Glycine max Proteasome subunit beta (I1KXF0)

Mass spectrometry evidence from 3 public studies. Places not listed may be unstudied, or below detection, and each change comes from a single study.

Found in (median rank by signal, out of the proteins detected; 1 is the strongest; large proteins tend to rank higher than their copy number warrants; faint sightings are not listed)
leaf | #500 of 7200 (1 study)
seed | #540 of 3500 (1 study)
alternative protein food | #740 of 4300 (1 study)